Bos taurus WFS1, Wolframin

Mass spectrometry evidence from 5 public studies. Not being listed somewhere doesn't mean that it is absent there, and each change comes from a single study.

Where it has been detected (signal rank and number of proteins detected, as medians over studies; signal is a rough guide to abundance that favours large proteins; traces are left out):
* arcuate nucleus — no. 1300 of 4300 (1 study)
* anterior pituitary — no. 2200 of 3800 (1 study)
* granulosa cells — no. 2500 of 4100 (1 study)
* kidney — no. 3600 of 5200 (1 study)

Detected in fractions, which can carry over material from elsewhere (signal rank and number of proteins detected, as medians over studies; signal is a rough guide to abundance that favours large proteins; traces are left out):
* rod outer segments, membranes — no. 810 of 2900 (1 study)